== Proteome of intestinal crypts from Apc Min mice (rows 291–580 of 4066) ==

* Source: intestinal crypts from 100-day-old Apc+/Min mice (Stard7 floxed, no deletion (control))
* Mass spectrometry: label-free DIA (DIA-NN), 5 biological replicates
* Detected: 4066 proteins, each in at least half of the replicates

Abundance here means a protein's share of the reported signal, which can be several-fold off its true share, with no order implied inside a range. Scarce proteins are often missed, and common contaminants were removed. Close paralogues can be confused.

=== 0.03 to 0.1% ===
Aacs (Acetoacetyl-CoA synthetase) [Q9D2R0]; Abi1 (Abl interactor 1) [Q8CBW3]; Acp1 (Low molecular weight phosphotyrosine protein phosphatase) [Q9D358]; Akr1c13 (Aldo-keto reductase family 1 member C13) [Q8VC28]; Aldh1b1 (Aldehyde dehydrogenase X, mitochondrial) [Q9CZS1]; Aldoa (Fructose-bisphosphate aldolase A) [P05064]; Aldob (Fructose-bisphosphate aldolase B) [Q91Y97]; Api5 (Apoptosis inhibitor 5) [O35841]; Apoa2 (Apolipoprotein A-II) [P09813]; Arpc4 (Actin-related protein 2/3 complex subunit 4) [P59999]; Atox1 (Copper transport protein ATOX1) [O08997]; Atp2a3 (Sarcoplasmic/endoplasmic reticulum calcium ATPase 3) [Q64518]; Atp5mg (ATP synthase F(0) complex subunit g, mitochondrial) [Q9CPQ8]; Baiap2l1 (BAR/IMD domain-containing adapter protein 2-like 1) [Q9DBJ3]; Bcl2l14 (Apoptosis facilitator Bcl-2-like protein 14) [Q9CPT0]; Blvrb (Flavin reductase (NADPH)) [Q923D2]; Casp1 (Caspase-1) [P29452]; Cbr3 (Carbonyl reductase [NADPH] 3) [Q8K354]; Cct7 (T-complex protein 1 subunit eta) [P80313]; Cd44 (CD44 antigen) [P15379]; Cdc5l (Cell division cycle 5-like protein) [Q6A068]; Cenpv (Centromere protein V) [Q9CXS4]; Cgn (Cingulin) [P59242]; Chd4 (Chromodomain-helicase-DNA-binding protein 4) [Q6PDQ2]; Chga (Chromogranin-A) [P26339]; Ckb (Creatine kinase B-type) [Q04447].
Clta (Clathrin light chain A) [O08585]; Coro1b (Coronin-1B) [Q9WUM3]; Coro1c (Coronin-1C) [Q9WUM4]; Coro2a (Coronin-2A) [Q8C0P5]; Cstb (Cystatin-B) [Q62426]; Ctnna1 (Catenin alpha-1) [P26231]; Ctnnb1 (Catenin beta-1) [Q02248]; Cttn (Src substrate cortactin) [Q60598]; Cyc1 (Cytochrome c1, heme protein, mitochondrial) [Q9D0M3]; D17h6s53e (Uncharacterized protein C6orf47 homolog) [Q9Z1R4]; Ddost (Dolichyl-diphosphooligosaccharide--protein glycosyltransferase 48 kDa subunit) [O54734]; Ddx3y/Ddx3x (ATP-dependent RNA helicase DDX3Y) [Q62095]; Decr1 (2,4-dienoyl-CoA reductase [(3E)-enoyl-CoA-producing], mitochondrial) [Q9CQ62]; Dhx9 (ATP-dependent RNA helicase A) [O70133]; Dpysl2 (Dihydropyrimidinase-related protein 2) [O08553]; Eef1g (Elongation factor 1-gamma) [Q9D8N0]; Eif2s3x/Eif2s3y (Eukaryotic translation initiation factor 2 subunit 3, X-linked) [Q9Z0N1]; Eif5 (Eukaryotic translation initiation factor 5) [P59325]; Elavl1 (ELAV-like protein 1) [P70372]; Eppk1 (Epiplakin) [Q8R0W0]; Erp44 (Endoplasmic reticulum resident protein 44) [Q9D1Q6]; Etfa (Electron transfer flavoprotein subunit alpha, mitochondrial) [Q99LC5]; FAM120A (Constitutive coactivator of PPAR-gamma-like protein 1) [Q6A0A9]; Fam162a (Protein FAM162A) [Q9D6U8]; Fam83e (Protein FAM83E) [Q80XS7]; Fkbp2 (Peptidyl-prolyl cis-trans isomerase FKBP2) [P45878].
Galnt4 (Polypeptide N-acetylgalactosaminyltransferase 4) [O08832]; Ganab (Neutral alpha-glucosidase AB) [Q8BHN3]; Gpa33 (Cell surface A33 antigen) [Q9JKA5]; Grpel1 (GrpE protein homolog 1, mitochondrial) [Q99LP6]; Gsr (Glutathione reductase, mitochondrial) [P47791]; H2ac21 (Histone H2A type 2-B) [Q64522]; H2bc26/H2bu2 (Histone H2B type 3-B) [Q8CGP0]; Hbb-b2 (Hemoglobin subunit beta-2) [P02089]; Hexa (Beta-hexosaminidase subunit alpha) [P29416]; Hmgb2 (High mobility group protein B2) [P30681]; Hmgcs2 (Hydroxymethylglutaryl-CoA synthase, mitochondrial) [P54869]; Hnrnpa3 (Heterogeneous nuclear ribonucleoprotein A3) [Q8BG05]; Hnrnpc (Heterogeneous nuclear ribonucleoproteins C1/C2) [Q9Z204]; Hnrnpd (Heterogeneous nuclear ribonucleoprotein D0) [Q60668]; Hnrnph1/Hnrnph2 (Heterogeneous nuclear ribonucleoprotein H) [O35737]; Hnrnpl (Heterogeneous nuclear ribonucleoprotein L) [Q8R081]; Hp1bp3 (Heterochromatin protein 1-binding protein 3) [Q3TEA8]; Hspa8 (Heat shock cognate 71 kDa protein) [P63017]; Idh3a (Isocitrate dehydrogenase [NAD] subunit alpha, mitochondrial) [Q9D6R2]; Igha (Immunoglobulin heavy constant alpha) [A0A0A6YXW6]; Immt (MICOS complex subunit Mic60) [Q8CAQ8]; Iqgap1 (Ras GTPase-activating-like protein IQGAP1) [Q9JKF1]; Kif5b (Kinesin-1 heavy chain) [Q61768]; Lad1 (Ladinin-1) [P57016]; Lcp1 (Plastin-2) [Q61233]; Lgals4 (Galectin-4) [Q8K419].
Lin7c (Protein lin-7 homolog C) [O88952]; Lmo7 (LIM domain only 7) [F6TFN2]; Lrrc59 (Leucine-rich repeat-containing protein 59) [Q922Q8]; Matr3 (Matrin-3) [Q8K310]; Mcm3 (DNA replication licensing factor MCM3) [P25206]; Mecr (Enoyl-[acyl-carrier-protein] reductase, mitochondrial) [Q9DCS3]; Mocs3 (Adenylyltransferase and sulfurtransferase MOCS3) [A2BDX3]; Mpst (3-mercaptopyruvate sulfurtransferase) [Q99J99]; Mrpl11 (Large ribosomal subunit protein uL11m) [Q9CQF0]; Mrpl12 (Large ribosomal subunit protein bL12m) [Q9DB15]; Mrpl17 (Large ribosomal subunit protein bL17m) [Q9D8P4]; Mrps21 (Small ribosomal subunit protein bS21m) [P58059]; Mtdh (Protein LYRIC) [Q80WJ7]; Myo6 (Unconventional myosin-VI) [Q64331]; Nans (N-acetylneuraminate-9-phosphate synthase) [Q99J77]; Ndufb1 (NADH dehydrogenase [ubiquinone] 1 beta subcomplex subunit 1) [P0DN34]; Ndufb10 (NADH dehydrogenase [ubiquinone] 1 beta subcomplex subunit 10) [Q9DCS9]; Ndufb4 (NADH dehydrogenase [ubiquinone] 1 beta subcomplex subunit 4) [Q9CQC7]; Ndufb7 (NADH dehydrogenase [ubiquinone] 1 beta subcomplex subunit 7) [Q9CR61]; Ndufs1 (NADH-ubiquinone oxidoreductase 75 kDa subunit, mitochondrial) [Q91VD9]; Nherf1 (Na(+)/H(+) exchange regulatory cofactor NHE-RF1) [P70441]; Nhsl3 (NHS-like protein 3) [A2A7S8]; Nme1 (Nucleoside diphosphate kinase A) [P15532]; Nnt (NAD(P) transhydrogenase, mitochondrial) [Q61941]; Nt5c (5'(3')-deoxyribonucleotidase, cytosolic type) [Q9JM14]; Nup210 (Nuclear pore membrane glycoprotein 210) [Q9QY81].
Ogdh (2-oxoglutarate dehydrogenase complex component E1) [Q60597]; Ogn (Mimecan) [Q62000]; Ola1 (Obg-like ATPase 1) [Q9CZ30]; Ostf1 (Osteoclast-stimulating factor 1) [Q62422]; Pabpn1 (Polyadenylate-binding protein 2) [Q8CCS6]; Palld (Palladin) [Q9ET54]; Pdia4 (Protein disulfide-isomerase A4) [P08003]; Pdia5 (Protein disulfide-isomerase A5) [Q921X9]; Pdlim1 (PDZ and LIM domain protein 1) [O70400]; Pdlim5 (PDZ and LIM domain protein 5) [Q8CI51]; Pebp1 (Phosphatidylethanolamine-binding protein 1) [P70296]; Pgam1 (Phosphoglycerate mutase 1) [Q9DBJ1]; Pgk1 (Phosphoglycerate kinase 1) [P09411]; Phf2 (Lysine-specific demethylase PHF2) [Q9WTU0]; Phgdh (D-3-phosphoglycerate dehydrogenase) [Q61753]; Plcb3 (1-phosphatidylinositol 4,5-bisphosphate phosphodiesterase beta-3) [P51432]; Plekha7 (Pleckstrin homology domain-containing family A member 7) [Q3UIL6]; Plpbp (Pyridoxal phosphate homeostasis protein) [Q9Z2Y8]; Pmm2 (Phosphomannomutase 2) [Q9Z2M7]; Por (NADPH--cytochrome P450 reductase) [P37040]; Ppib (Peptidyl-prolyl cis-trans isomerase B) [P24369]; Ppp2cb/Ppp2ca (Serine/threonine-protein phosphatase 2A catalytic subunit beta isoform) [P62715]; Pqbp1 (Polyglutamine-binding protein 1) [Q91VJ5]; Prdx2 (Peroxiredoxin-2) [Q61171]; Prdx6 (Peroxiredoxin-6) [O08709]; Psap (Prosaposin) [Q61207].
Psma1 (Proteasome subunit alpha type-1) [Q9R1P4]; Ptges3 (Prostaglandin E synthase 3) [Q9R0Q7]; Ptgr3 (Prostaglandin reductase-3) [Q8BGC4]; Pyy (Peptide YY) [Q9EPS2]; Rab11b (Ras-related protein Rab-11B) [P46638]; Rabac1 (Prenylated Rab acceptor protein 1) [Q9Z0S9]; Rars1 (Arginine--tRNA ligase, cytoplasmic) [Q9D0I9]; Rpe (Ribulose-phosphate 3-epimerase) [Q8VEE0]; Rpl10a (Large ribosomal subunit protein uL1) [P53026]; Rpl21 (Large ribosomal subunit protein eL21) [O09167]; Rpl27 (Large ribosomal subunit protein eL27) [P61358]; Rpl38 (Large ribosomal subunit protein eL38) [Q9JJI8]; Rpl39 (Large ribosomal subunit protein eL39) [P62892]; Rpl5 (Large ribosomal subunit protein uL18) [P47962]; Rpl9 (Large ribosomal subunit protein uL6) [P51410]; Rps15a (Small ribosomal subunit protein uS8) [P62245]; Rps27/Rps27l (Small ribosomal subunit protein eS27) [Q6ZWU9]; Rps27a (Ubiquitin-ribosomal protein eS31 fusion protein) [P62983]; Rps28 (Small ribosomal subunit protein eS28) [P62858]; Rpsa (Small ribosomal subunit protein uS2) [P14206]; Rtcb (RNA-splicing ligase RtcB homolog) [Q99LF4]; Safb (Scaffold attachment factor B1) [D3YXK2]; Sap18 (Histone deacetylase complex subunit SAP18) [O55128]; Sarnp (SAP domain-containing ribonucleoprotein) [Q9D1J3]; Sbds (Ribosome maturation protein SBDS) [P70122]; Sdha (Succinate dehydrogenase [ubiquinone] flavoprotein subunit, mitochondrial) [Q8K2B3].
Sec22b (Vesicle-trafficking protein SEC22b) [O08547]; Serpinb1a (Leukocyte elastase inhibitor A) [Q9D154]; Sf3b2 (Splicing factor 3B subunit 2) [Q3UJB0]; Sfxn1 (Sideroflexin-1) [Q99JR1]; Sltm (SAFB-like transcription modulator) [Q8CH25]; Snrnp70 (U1 small nuclear ribonucleoprotein 70 kDa) [Q62376]; Snrpd2 (Small nuclear ribonucleoprotein Sm D2) [P62317]; Snx12 (Sorting nexin-12) [O70493]; Snx2 (Sorting nexin-2) [Q9CWK8]; Snx3 (Sorting nexin-3) [O70492]; Spr (Sepiapterin reductase) [Q64105]; Sqor (Sulfide:quinone oxidoreductase, mitochondrial) [Q9R112]; Srp68 (Signal recognition particle subunit SRP68) [Q8BMA6]; Srsf10 (Serine/arginine-rich splicing factor 10) [Q9R0U0]; Srsf5 (Serine/arginine-rich splicing factor 5) [O35326]; Srsf6 (Serine/arginine-rich splicing factor 6) [Q3TWW8]; Srsf7 (Serine/arginine-rich splicing factor 7) [Q8BL97]; Ssb (Lupus La protein homolog) [P32067]; Stx17 (Syntaxin-17) [Q9D0I4]; Suclg2 (Succinate--CoA ligase [GDP-forming] subunit beta, mitochondrial) [Q9Z2I8]; Sult1c2 (Sulfotransferase 1C2) [Q9D939]; Thyn1 (Thymocyte nuclear protein 1) [Q91YJ3]; Timm13 (Mitochondrial import inner membrane translocase subunit Tim13) [P62075]; Timm8b (Mitochondrial import inner membrane translocase subunit Tim8 B) [P62077]; Tjp3 (Tight junction protein ZO-3) [Q9QXY1]; Tmod3 (Tropomodulin-3) [Q9JHJ0].
Tnks1bp1 (182 kDa tankyrase-1-binding protein) [P58871]; Tomm70 (Mitochondrial import receptor subunit TOM70) [Q9CZW5]; Tpd52l2 (Tumor protein D54) [Q9CYZ2]; Tubb5 (Tubulin beta-5 chain) [P99024]; Tufm (Elongation factor Tu, mitochondrial) [Q8BFR5]; Txndc17 (Thioredoxin domain-containing protein 17) [Q9CQM5]; Ube2k (Ubiquitin-conjugating enzyme E2 K) [P61087]; Ube2v1 (Ubiquitin-conjugating enzyme E2 variant 1) [Q9CZY3]; Ube2v2 (Ubiquitin-conjugating enzyme E2 variant 2) [Q9D2M8]; Ubqln1 (Ubiquilin-1) [Q8R317]; Ugp2 (UTP--glucose-1-phosphate uridylyltransferase) [Q91ZJ5]; Vat1 (Synaptic vesicle membrane protein VAT-1 homolog) [Q62465]; Vil1 (Villin-1) [Q62468]; Vps35l (VPS35 endosomal protein-sorting factor-like) [Q8BWQ6]; Wasf2 (Actin-binding protein WASF2) [Q8BH43]; Ywhag (14-3-3 protein gamma) [P61982]; Ywhah (14-3-3 protein eta) [P68510]; Ywhaz (14-3-3 protein zeta/delta) [P63101]; Zg16 (Zymogen granule membrane protein 16) [Q8K0C5].

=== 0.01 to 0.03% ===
Acadl (Long-chain specific acyl-CoA dehydrogenase, mitochondrial) [P51174]; Add1 (Alpha-adducin) [Q9QYC0]; Ak3 (GTP:AMP phosphotransferase AK3, mitochondrial) [Q9WTP7]; Akr1a1 (Aldo-keto reductase family 1 member A1) [Q9JII6]; Alb (Albumin) [P07724]; Apoa4 (Apolipoprotein A-IV) [P06728]; Apoc1 (Apolipoprotein C-I) [P34928]; Arpc5l (Actin-related protein 2/3 complex subunit 5-like protein) [Q9D898]; Atp5pb (ATP synthase peripheral stalk subunit b, mitochondrial) [Q9CQQ7]; Atp5pf (ATP synthase peripheral stalk subunit F6, mitochondrial) [P97450]; Canx (Calnexin) [P35564]; Capg (Macrophage-capping protein) [P24452]; Cct8 (T-complex protein 1 subunit theta) [P42932]; Cltc (Clathrin heavy chain 1) [Q68FD5]; Cnnm4 (Metal transporter CNNM4) [Q69ZF7]; Cpd (Carboxypeptidase D) [O89001]; Ddx21 (Nucleolar RNA helicase 2) [Q9JIK5]; Dmbt1 (Scavenger receptor cysteine-rich domain-containing protein DMBT1) [Q60997]; Ech1 (Delta(3,5)-Delta(2,4)-dienoyl-CoA isomerase, mitochondrial) [O35459]; Eif3a (Eukaryotic translation initiation factor 3 subunit A) [P23116]; Emc7 (Endoplasmic reticulum membrane protein complex subunit 7) [Q9EP72]; Eny2 (Transcription and mRNA export factor ENY2) [Q9JIX0]; Fbl (rRNA 2'-O-methyltransferase fibrillarin) [P35550]; Fh (Fumarate hydratase, mitochondrial) [P97807]; Fkbp1a (Peptidyl-prolyl cis-trans isomerase FKBP1A) [P26883]; Fubp1 (Far upstream element-binding protein 1) [Q91WJ8]; Gfer (FAD-linked sulfhydryl oxidase ALR) [P56213]; Gng12 (Guanine nucleotide-binding protein G(I)/G(S)/G(O) subunit gamma-12) [Q9DAS9]; Got2 (Aspartate aminotransferase, mitochondrial) [P05202]; H1-3 (Histone H1.3) [P43277].
H2-D1 (H-2 class I histocompatibility antigen, D-B alpha chain) [P01899]; Hadhb (Trifunctional enzyme subunit beta, mitochondrial) [Q99JY0]; Hmgcl (Hydroxymethylglutaryl-CoA lyase, mitochondrial) [P38060]; Hnrnph3 (Heterogeneous nuclear ribonucleoprotein H3) [D3YWT1]; Hnrnpk (Heterogeneous nuclear ribonucleoprotein K) [P61979]; Idh1 (Isocitrate dehydrogenase [NADP] cytoplasmic) [O88844]; Idh3g (Isocitrate dehydrogenase [NAD] subunit gamma 1, mitochondrial) [P70404]; Itgb4 (Integrin beta-4) [A2A863]; Klk1 (Kallikrein-1) [P15947]; Lman1 (Protein ERGIC-53) [Q9D0F3]; Lum (Lumican) [P51885]; Mettl26 (Methyltransferase-like 26) [Q9DCS2]; Mmut (Methylmalonyl-CoA mutase, mitochondrial) [P16332]; Mrpl55 (Large ribosomal subunit protein mL55) [Q9CZ83]; Mrps14 (Small ribosomal subunit protein uS14m) [Q9CR88]; Mrps34 (Small ribosomal subunit protein mS34) [Q9JIK9]; Muc13 (Mucin-13) [P19467]; Mycbp (c-Myc-binding protein) [Q9EQS3]; Myl9 (Myosin regulatory light polypeptide 9) [Q9CQ19]; Myo1d (Unconventional myosin-Id) [Q5SYD0]; Ndufa8 (NADH dehydrogenase [ubiquinone] 1 alpha subcomplex subunit 8) [Q9DCJ5]; Ndufc2 (NADH dehydrogenase [ubiquinone] 1 subunit C2) [Q9CQ54]; Ndufs4 (NADH dehydrogenase [ubiquinone] iron-sulfur protein 4, mitochondrial) [Q9CXZ1]; Ndufs6 (NADH dehydrogenase [ubiquinone] iron-sulfur protein 6, mitochondrial) [P52503]; Ndufv2 (NADH dehydrogenase [ubiquinone] flavoprotein 2, mitochondrial) [Q9D6J6]; Nptn (Neuroplastin) [P97300]; Nucb1 (Nucleobindin-1) [Q02819]; Ociad2 (OCIA domain-containing protein 2) [Q9D8W7]; Pcca (Propionyl-CoA carboxylase alpha chain, mitochondrial) [Q91ZA3]; Pcnp (PEST proteolytic signal-containing nuclear protein) [Q6P8I4].
Pdha1 (Pyruvate dehydrogenase E1 component subunit alpha, somatic form, mitochondrial) [P35486]; Pgam2/Pgam1 (Phosphoglycerate mutase 2) [O70250]; Pigr (Polymeric immunoglobulin receptor) [O70570]; Pkp3 (Plakophilin-3) [Q9QY23]; Pof1b (Protein POF1B) [Q8K4L4]; Ppp1r7 (Protein phosphatase 1 regulatory subunit 7) [Q3UM45]; Psme1 (Proteasome activator complex subunit 1) [P97371]; Ptma (Prothymosin alpha) [P26350]; Rars2 (Probable arginine--tRNA ligase, mitochondrial) [Q3U186]; Rbm39 (RNA-binding protein 39) [Q8VH51]; Rpl35 (Large ribosomal subunit protein uL29) [Q6ZWV7]; Rprd1b (Regulation of nuclear pre-mRNA domain-containing protein 1B) [Q9CSU0]; Rps26 (Small ribosomal subunit protein eS26) [P62855]; Rps5 (Small ribosomal subunit protein uS7) [P97461]; Ruvbl2 (RuvB-like 2) [Q9WTM5]; Selenof (Selenoprotein F) [Q9ERR7]; Smc1a (Structural maintenance of chromosomes protein 1A) [Q9CU62]; Son (Protein SON) [Q9QX47]; Stmn1 (Stathmin) [P54227]; Suclg1 (Succinate--CoA ligase [ADP/GDP-forming] subunit alpha, mitochondrial) [Q9WUM5]; Tax1bp3 (Tax1-binding protein 3) [Q9DBG9]; Tfam (Transcription factor A, mitochondrial) [P40630]; Thrap3 (Thyroid hormone receptor-associated protein 3) [Q569Z6]; Tmed9 (Transmembrane emp24 domain-containing protein 9) [Q99KF1]; Top1 (DNA topoisomerase 1) [Q04750]; Twf1 (Twinfilin-1) [Q91YR1]; Txnl1 (Thioredoxin-like protein 1) [Q8CDN6]; Ube2m (NEDD8-conjugating enzyme Ubc12) [P61082]; Ugt1a7 (UDP-glucuronosyltransferase 1A7) [Q6ZQM8].